Homo sapiens TRMT1 tRNA (guanine(26)-N(2))-dimethyltransferase (entries 1 to 286 of 573)

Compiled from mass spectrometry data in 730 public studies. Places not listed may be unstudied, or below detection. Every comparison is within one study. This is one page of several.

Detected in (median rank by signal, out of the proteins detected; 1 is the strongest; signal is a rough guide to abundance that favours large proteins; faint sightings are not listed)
* lung microvascular endothelial cells; no. 470 of 4600 (1 study)
* 1321N1 cells; no. 910 of 11000 (1 study)
* MD55A3 cells; no. 1100 of 7700 (1 study)
* cultured breast cell line; no. 1100 of 6900 (1 study)
* T2 cells; no. 900 of 4700 (1 study)
* TEX cells; no. 1100 of 6800 (1 study)
* MEG-01 cells; no. 1200 of 7300 (2 studies, 1100 to 1200)
* HEK293 Flp-In cells; no. 1400 of 8400 (1 study)
* UT-7 cells; no. 1200 of 5900 (1 study)
* H1299 cells; no. 1400 of 7300 (3 studies, 1100 to 2500)
* RC-K8 cells; no. 1500 of 7800 (1 study)
* renal proximal tubular epithelial cells (Homo sapiens with BK polyomavirus); no. 1400 of 7500 (1 study)
* HL-60 cells; no. 1200 of 5400 (5 studies, 780 to 1800)
* Kasumi-1 cells; no. 1100 of 4500 (3 studies, 950 to 2100)
* PSN1 cells; no. 1600 of 8900 (1 study)
* renal proximal tubular epithelial cells; no. 1500 of 7500 (1 study)
* Flp-In 293 cells; no. 1500 of 7700 (1 study)
* lymphoma cell lines; no. 1700 of 9100 (1 study)
* Flp-In T-REx 293 cells; no. 1600 of 8300 (1 study)
* imBMEP-A cells; no. 1100 of 3500 (1 study)
* NCI-H1975 cells; no. 1300 of 5500 (2 studies, 1300 to 1400)
* NCI-H929 cells; no. 1700 of 8500 (1 study)
* Hep3B2.1-7 cells; no. 1500 of 6600 (1 study)
* CHP-212 cells; no. 800 of 1900 (1 study)
* OECM-1 cells; no. 1500 of 6700 (1 study)
* SNU-423 cells; no. 1500 of 6600 (1 study)
* SCC13 cells; no. 1200 of 4400 (1 study)
* SET-2 cells; no. 1500 of 5900 (1 study)
* trophectoderm-like cells; no. 1800 of 8600 (1 study)
* JeKo-1 cells; no. 1500 of 5500 (1 study)
* SNU-C5 cells (Homo sapiens with Escherichia coli); no. 1900 of 9100 (1 study)
* osteosarcoma cells; no. 1700 of 7100 (1 study)
* SK-MEL-28 cells; no. 1700 of 7000 (2 studies, 1500 to 1800)
* BxPC-3 cells; no. 1200 of 3400 (2 studies)
* CHME3 cells; no. 1300 of 3800 (1 study)
* SK-N-BE(2) cells (Homo sapiens with Human alphaherpesvirus 3); no. 1600 of 5600 (1 study)
* RKO cells; no. 1600 of 5600 (8 studies, middle half 1300 to 1800)
* PC-3 cells; no. 1700 of 6400 (9 studies, middle half 1600 to 1900)
* A375R cells; no. 1600 of 5600 (1 study)
* OCI-AML5 cells; no. 1600 of 5900 (1 study)
* H4 neuroglioma cells; no. 1300 of 3500 (1 study)
* NT2-D1 cells; no. 1500 of 4800 (1 study)
* KG-1a cells; no. 1700 of 6000 (1 study)
* SNU-C5 cells; no. 1900 of 8000 (1 study)
* VL-17A cells; no. 1700 of 6100 (1 study)
* GSC456 glioblastoma stem cells; no. 1800 of 7000 (1 study)
* urothelial cells (Homo sapiens with BK polyomavirus); no. 1900 of 7500 (1 study)
* SK-MEL-147 cells; no. 2000 of 8000 (1 study)
* H1975 cells; no. 1200 of 3000 (1 study)
* urothelial cells; no. 1900 of 7500 (1 study)
* GP2d cells; no. 1800 of 6200 (1 study)
* embryoid bodies; no. 1900 of 7200 (1 study)
* KYSE-270 cells; no. 2100 of 8300 (1 study)
* HEK293T cells (Homo sapiens with Severe acute respiratory syndrome coronavirus 2); no. 1700 of 5200 (1 study)
* T-REx-293 cells; no. 2000 of 7100 (2 studies, 1800 to 2100)
* KG-1 cells; no. 1800 of 6000 (1 study)
* HCT116 cells; no. 1700 of 5400 (31 studies, middle half 1600 to 1900)
* PLB-985 cells; no. 1800 of 5900 (1 study)
* SK-N-BE(2) cells; no. 1900 of 6600 (2 studies, 1600 to 2200)
* NB1 cells; no. 2100 of 8300 (2 studies, 1300 to 3000)
* cancer cell lines; no. 2000 of 6900 (2 studies, 1300 to 2700)
* QBI-293 cells; no. 2000 of 7000 (1 study)
* SCC-25 cells; no. 1400 of 3300 (1 study)
* cultured cancer cells; no. 2200 of 8300 (1 study)
* BJ-5ta cells; no. 1900 of 6400 (1 study)
* induced pluripotent stem cells; no. 2100 of 7300 (17 studies, middle half 1600 to 2400)
* UM-UC-3 cells; no. 1600 of 4100 (2 studies, 1200 to 1900)
* MM6 cells; no. 1900 of 5900 (1 study)
* A2780 cells; no. 1900 of 6100 (4 studies, 1300 to 2600)
* H9 embryonic stem cells; no. 1700 of 4600 (1 study)
* colon cancer cells; no. 1900 of 6100 (1 study)
* KBM-7 cells; no. 2100 of 7500 (1 study)
* SCaBER cells; no. 1800 of 5400 (1 study)
* OVCAR-8 cells; no. 2000 of 6300 (2 studies, 1800 to 2100)
* MDA-MB-435 cells; no. 1100 of 2000 (1 study)
* colorectal cancer organoids; no. 2000 of 6400 (1 study)
* pancreatic cancer cells; no. 2000 of 6300 (3 studies, 1300 to 2400)
* LS180 cells; no. 2700 of 11000 (1 study)
* ME-1 cells; no. 1900 of 5800 (1 study)
* HEK293 cells; no. 2000 of 6100 (43 studies, middle half 1500 to 2400)
* NCI-H1568 cells; no. 2200 of 7200 (1 study)
* AC16 cells (Homo sapiens with Severe acute respiratory syndrome coronavirus 2); no. 1700 of 4400 (1 study)
* MDA-MB-468 cells; no. 1900 of 5600 (5 studies, 1100 to 2400)
* RD cells; no. 2300 of 7700 (2 studies, 2200 to 2300)
* K029A cells; no. 2100 of 6600 (1 study)
* SU.86.86 cells; no. 2300 of 7900 (1 study)
* Mono-Mac-6 cells; no. 2000 of 6000 (1 study)
* LM3 cells; no. 1900 of 5300 (1 study)
* PL-21 cells; no. 2000 of 5700 (1 study)
* EOL-1 cells; no. 2000 of 5900 (1 study)
* IMR-90 cells; no. 2300 of 7500 (1 study)
* 293T cells (Homo sapiens with Severe acute respiratory syndrome coronavirus 2); no. 2300 of 7600 (1 study)
* BT40 cells; no. 1800 of 4600 (1 study)
* H460 cells; no. 1800 of 4800 (2 studies, 1500 to 2200)
* A431/CCKBR cells; no. 1600 of 3500 (1 study)
* K562 cells; no. 2100 of 6100 (21 studies, middle half 1600 to 2500)
* SEM cells; no. 2400 of 8100 (1 study)
* Mast97 cells; no. 2500 of 8700 (1 study)
* high-grade glioma; no. 1800 of 4600 (1 study)
* embryonic stem cells; no. 2300 of 7200 (5 studies, 1900 to 3200)
* JJN-3 cells; no. 2500 of 8400 (1 study)
* TIG-3 cells; no. 2200 of 6700 (1 study)
* KCNR cells; no. 2500 of 8700 (1 study)
* CD34+ hematopoietic stem/progenitor cells; no. 2300 of 7000 (1 study)
* MEL202 R625G-DEG cells; no. 2400 of 7900 (1 study)
* OCI-AML2 cells; no. 2000 of 5200 (2 studies)
* H1688 cells; no. 1300 of 2200 (1 study)
* MAST109 cells; no. 2600 of 8700 (1 study)
* fibroblasts (Homo sapiens with Murine respirovirus); no. 2400 of 7300 (1 study)
* iPS cells; no. 1700 of 3800 (4 studies, 1600 to 2000)
* THP-1 macrophages (Homo sapiens with Vaccinia virus); no. 2400 of 7200 (1 study)
* A375 cells; no. 2200 of 5900 (14 studies, middle half 1700 to 2400)
* IMR-32 cells; no. 1600 of 3200 (1 study)
* bone marrow mesenchymal stem cells; no. 2400 of 7100 (1 study)
* A673 cells; no. 2200 of 5900 (2 studies, 1500 to 2800)
* pancreatic stellate cells; no. 1800 of 4200 (1 study)
* CD8+ T cells; no. 1500 of 2900 (1 study)
* pluripotent stem cells; no. 2200 of 5600 (1 study)
* 293T cells; no. 2100 of 5400 (2 studies, 1800 to 2400)
* D283 Med cells; no. 2800 of 9600 (1 study)
* MFM223 and MDA-MB-231 cells; no. 2400 of 6900 (1 study)
* SW1990 cells; no. 2400 of 7000 (1 study)
* 1BR3-hTERT cells; no. 2500 of 7400 (1 study)
* A431 cells; no. 2600 of 7900 (3 studies, 2400 to 2900)
* MCF10A cells; no. 2400 of 6800 (6 studies, 1200 to 3100)
* 92-1 cells; no. 1600 of 2900 (1 study)
* BE(2)-C cells; no. 2500 of 7400 (1 study)
* A-498 cells; no. 2100 of 5300 (2 studies, 2000 to 2200)
* HEK293T cells; no. 2200 of 5500 (41 studies, middle half 1800 to 2900)
* Ewing sarcoma xenograft tumors (Homo sapiens with Mus musculus); no. 2200 of 5600 (1 study)
* MOLM-13 cells; no. 2000 of 4800 (4 studies, 880 to 2600)
* PANC-1 and stellate cell co-culture; no. 1400 of 2200 (1 study)
* OE33 cells; no. 2200 of 5500 (1 study)
* MIA PaCa-2 cells; no. 2300 of 6100 (9 studies, middle half 1800 to 2500)
* NCI-H292 cells; no. 1300 of 2000 (1 study)
* LNCaP cells; no. 2300 of 6100 (6 studies, 1600 to 3600)
* U-87 MG cells; no. 2600 of 7900 (2 studies, 2200 to 3100)
* SUM159PT cells; no. 2200 of 5600 (5 studies, 800 to 3300)
* LM2 cells; no. 2600 of 7400 (1 study)
* medulloblastoma tumor; no. 2700 of 8300 (1 study)
* SKM-1 cells; no. 2300 of 6000 (1 study)
* MV4-11 cells; no. 2400 of 6300 (6 studies, 1400 to 2600)
* mobilized peripheral blood CD34+ cells; no. 2700 of 8300 (1 study)
* bladder cancer cell lines; no. 2100 of 4900 (1 study)
* U2OS cells; no. 2200 of 5400 (17 studies, middle half 1400 to 2800)
* MM.1S cells; no. 2300 of 5600 (8 studies, middle half 2000 to 2400)
* tumor pericytes; no. 2300 of 5600 (1 study)
* giant cell tumor of bone cells; no. 2500 of 7000 (1 study)
* neuroblastoma cells; no. 1900 of 3800 (1 study)
* DLD-1 cells; no. 2100 of 4600 (7 studies, 1700 to 2900)
* PNT1A cells; no. 2200 of 5300 (1 study)
* H4 cells; no. 2200 of 5100 (1 study)
* Panc-1 cells; no. 2400 of 6200 (6 studies, 1300 to 3000)
* RPMI-8226 cells; no. 2400 of 6200 (2 studies, 1500 to 3300)
* mammary epithelial and breast cancer cell lines; no. 2000 of 4300 (1 study)
* BT-20 cells; no. 2800 of 8100 (1 study)
* prostate tumor orthograft (Homo sapiens with Mus musculus); no. 1700 of 3000 (1 study)
* MO3.13 cells; no. 1800 of 3200 (1 study)
* RD cells (Homo sapiens with Enterovirus A71); no. 1600 of 2600 (1 study)
* brain microvascular endothelial cells; no. 2200 of 4900 (5 studies, 2100 to 2700)
* bone marrow plasma cells; no. 2400 of 5900 (1 study)
* MDA-MB-231 cells; no. 2400 of 5600 (24 studies, middle half 2000 to 2900)
* T cells; no. 2100 of 4400 (3 studies, 1700 to 3300)
* SK-MEL-2 cells; no. 2600 of 6600 (1 study)
* Ramos cells; no. 2400 of 5500 (4 studies, 2200 to 2900)
* 22Rv1 cells; no. 2300 of 5100 (3 studies, 2200 to 2600)
* SaOS-2 cells; no. 2700 of 7000 (1 study)
* THP-1 cells; no. 2400 of 5900 (13 studies, middle half 1500 to 2800)
* Huh7 cells (Homo sapiens with Severe acute respiratory syndrome coronavirus 2); no. 2800 of 7600 (1 study)
* B cells; no. 2200 of 4900 (2 studies, 1300 to 3100)
* hTERT RPE-1 cells; no. 2800 of 7800 (2 studies, 2700 to 3000)
* liver sinusoidal endothelial cells; no. 2700 of 6800 (1 study)
* lentoid bodies; no. 3000 of 8700 (1 study)
* 2102Ep cells; no. 1800 of 3200 (1 study)
* NALM-6 cells; no. 2900 of 8100 (1 study)
* HFFF-TERT fibroblasts (Homo sapiens with Human betaherpesvirus 5); no. 2700 of 7000 (2 studies, 2200 to 3200)
* KM12C cells; no. 2700 of 6800 (1 study)
* NCI-H2030 cells; no. 2500 of 5600 (2 studies, 2400 to 2500)
* luminal progenitor cells; no. 2500 of 5800 (1 study)
* leukemic stem/progenitor cells; no. 2900 of 7800 (1 study)
* OV81.2 cells; no. 2800 of 7200 (1 study)
* HEL92.1.7 cells; no. 2500 of 5800 (1 study)
* SW1463 cells; no. 3100 of 8600 (1 study)
* medulloblastoma; no. 2900 of 7700 (2 studies, 2600 to 3200)
* glioma stem cells; no. 2800 of 7000 (3 studies, 2500 to 3500)
* OCI-Ly1 cells; no. 3000 of 7900 (1 study)
* Huh7 cells; no. 2900 of 7500 (8 studies, middle half 2000 to 3200)
* fibroblasts (Homo sapiens with Human betaherpesvirus 5); no. 2800 of 6900 (1 study)
* SD-1 cells; no. 2600 of 5700 (1 study)
* kidney tubular epithelial cells; no. 3300 of 9200 (1 study)
* SK-BR-3 cells; no. 2500 of 5600 (1 study)
* U1 cells (Homo sapiens with Human immunodeficiency virus 1); no. 2700 of 6400 (1 study)
* RS4;11 cells; no. 2600 of 5800 (1 study)
* LUHMES cells; no. 2300 of 4700 (2 studies, 2300 to 2400)
* T-ALL cells; no. 2900 of 7500 (1 study)
* Ishikawa cells; no. 2500 of 5400 (2 studies, 2100 to 2900)
* SiHa cells (Homo sapiens with Human papillomavirus type 16); no. 2100 of 3900 (1 study)
* BLM cells; no. 3000 of 7700 (1 study)
* NB4 cells; no. 2400 of 4900 (2 studies, 2200 to 2600)
* MOLT-4 cells; no. 2600 of 5600 (2 studies, 1200 to 3900)
* U937 cells; no. 2600 of 5800 (5 studies, 2100 to 2900)
* PC-3 and PC-3M cells; no. 1800 of 2600 (1 study)
* DAOY cells; no. 2700 of 5900 (2 studies, 2300 to 3000)
* foreskin fibroblasts; no. 2900 of 7200 (1 study)
* AMO-1 cells; no. 2200 of 3900 (2 studies, 1700 to 2700)
* ARPE-19 cells; no. 3200 of 8300 (1 study)
* HepG2 cells; no. 2800 of 6400 (18 studies, middle half 2000 to 3300)
* cholangiocytes; no. 3000 of 7500 (1 study)
* acute myeloid leukemia cells; no. 2300 of 4300 (1 study)
* hematopoietic stem cells; no. 2100 of 3500 (1 study)
* iPSC-derived endothelial cells; no. 2900 of 6700 (1 study)
* SW480 cells; no. 2900 of 6900 (7 studies, 1700 to 3600)
* low-grade serous ovarian cancer cells; no. 2000 of 3400 (1 study)
* 143B cells; no. 2400 of 4500 (1 study)
* SIG-M5 cells; no. 2700 of 5800 (1 study)
* OVSAHO cells; no. 2500 of 5000 (1 study)
* KM12L4a cells; no. 2600 of 5600 (1 study)
* fibroblasts (Homo sapiens with human cytomegalovirus); no. 2900 of 6600 (1 study)
* dermal fibroblasts; no. 3000 of 7100 (2 studies, 2000 to 4000)
* tumor; no. 2800 of 6200 (1 study)
* 451Lu cells; no. 2200 of 4000 (1 study)
* SKOV3-IP1 cells; no. 2800 of 6300 (1 study)
* keratinocytes; no. 2300 of 4200 (3 studies, 1900 to 2700)
* NBL-S cells; no. 2200 of 3900 (1 study)
* MCF-7 cells; no. 3000 of 6700 (16 studies, middle half 2700 to 3800)
* GAMG cells; no. 3000 of 7000 (2 studies, 2900 to 3100)
* iPSC-derived midbrain progenitor cells; no. 3000 of 6700 (1 study)
* ChiPS4 cells; no. 2300 of 3900 (1 study)
* granulosa cells; no. 2800 of 5700 (1 study)
* HT-1080 cells; no. 2600 of 5000 (5 studies, 2400 to 3100)
* pericytes (Homo sapiens with Human immunodeficiency virus 1 with Severe acute respiratory syndrome coronavirus 2); no. 3000 of 6500 (1 study)
* ECRF24 cells; no. 2100 of 3300 (1 study)
* HT-29 cells; no. 3400 of 8300 (4 studies, 1200 to 4300)
* SK-N-BE(2)-C cells; no. 2500 of 4700 (1 study)
* dermal microvascular endothelial cells; no. 3000 of 6700 (2 studies, 2600 to 3500)
* HEK293A cells; no. 2400 of 4400 (1 study)
* HFFF-TERT fibroblasts (Homo sapiens with human cytomegalovirus); no. 3200 of 7300 (1 study)
* Huh7 cells (Homo sapiens with MERS coronavirus); no. 3100 of 6900 (1 study)
* HepAD38 cells; no. 2500 of 4400 (1 study)
* mesenchymal stem cells; no. 3100 of 6900 (2 studies, 3000 to 3200)
* BT-549 cells; no. 2900 of 5900 (4 studies, 1400 to 3200)
* melanoma; no. 3200 of 7400 (2 studies, 2500 to 3900)
* HUVEC; no. 3000 of 6500 (5 studies, 2600 to 4500)
* cerebral organoids; no. 3100 of 6800 (5 studies, 2400 to 4200)
* pericytes (Homo sapiens with Severe acute respiratory syndrome coronavirus 2); no. 3000 of 6500 (1 study)
* SW620 cells; no. 3100 of 6800 (3 studies, 2500 to 3400)
* LNCaP AI cells; no. 3100 of 6700 (1 study)
* HAP1 cells; no. 3200 of 7100 (10 studies, middle half 2800 to 3600)
* AC16 cells; no. 3100 of 6500 (2 studies, 2600 to 3500)
* HaCaT cells; no. 3500 of 8400 (3 studies, 2400 to 4000)
* Caki-2 cells; no. 2200 of 3300 (1 study)
* osteoblasts; no. 3200 of 7100 (1 study)
* AML cells; no. 2900 of 5700 (3 studies, 2700 to 3300)
* THP-1 macrophages; no. 2900 of 5500 (6 studies, 2100 to 3700)
* pericytes; no. 3100 of 6500 (1 study)
* MNT-1 cells; no. 2900 of 5800 (2 studies, 1800 to 4000)
* iPSC-derived neurons; no. 3200 of 6900 (3 studies, 2600 to 4600)
* HMy2.C1R cells; no. 3400 of 7700 (1 study)
* pancreatic islets; no. 2600 of 4700 (1 study)
* retinal pigment epithelium; no. 3300 of 7100 (1 study)
* fibroblasts; no. 3300 of 7300 (3 studies, 2300 to 4800)
* aortic smooth muscle cells; no. 2800 of 5300 (1 study)
* Jurkat cells; no. 3200 of 6800 (11 studies, middle half 2500 to 3400)
* ML-2 cells; no. 3000 of 5800 (1 study)
* UPMD2 cells; no. 2200 of 3200 (1 study)
* OCI-AML3 cells; no. 3000 of 6000 (1 study)
* OKF6/TERT1 cells; no. 2500 of 4100 (1 study)
* NCI-H838 cells; no. 2200 of 3100 (1 study)
* stem cell-derived cerebral organoids; no. 2900 of 5600 (1 study)
* OPM-2 cells; no. 3500 of 8100 (1 study)
* A1847 cells; no. 2600 of 4400 (1 study)
* HCCLM3 cells; no. 3000 of 5800 (1 study)
* EGI-1 cells; no. 3000 of 5800 (1 study)
* JHOC-5 cells; no. 3300 of 6900 (2 studies, 2800 to 3700)
* NCI-H660 cells; no. 3800 of 9500 (1 study)
* prostate cancer cells; no. 3300 of 7100 (3 studies, 280 to 3500)
* LPS141 cells; no. 3200 of 6600 (1 study)
* dermal lymphatic endothelial cells; no. 2700 of 4600 (1 study)
* umbilical vein endothelial cells; no. 3100 of 5900 (3 studies, 1700 to 3200)
* placenta barrier model; no. 3300 of 7000 (1 study)
* THP-1 cells (Homo sapiens with Semliki Forest virus); no. 2800 of 4900 (1 study)
* iPSC-derived neuronal cells; no. 3500 of 7600 (1 study)
* HFFF2 cells (Homo sapiens with Human betaherpesvirus 5); no. 3300 of 6800 (1 study)
* LS1034 cells; no. 3600 of 7900 (1 study)
* endometrium; no. 2500 of 4000 (1 study)
* ovarian tumor; no. 3600 of 8100 (2 studies, 3400 to 3900)